## PF3D7_1011700 UV excision repair protein RAD23 in Plasmodium falciparum

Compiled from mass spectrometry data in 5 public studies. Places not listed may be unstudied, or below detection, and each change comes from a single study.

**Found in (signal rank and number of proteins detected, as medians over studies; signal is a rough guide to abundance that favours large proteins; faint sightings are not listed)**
asexual blood stage (Plasmodium falciparum with Homo sapiens)	#640 of 5900 (1 study)
cultured cells	#610 of 3800 (2 studies, 520 to 700)
stage V gametocytes	#670 of 2300 (1 study)
gametocytes	#2000 of 4700 (1 study)
cultured cells (Plasmodium falciparum with Homo sapiens)	#1600 of 2500 (1 study)

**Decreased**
DPL deletion vs wild type, day 12 [Plasmodium falciparum IGP2 gametocytes in cultured human red blood cells]: 1.5× (n=4)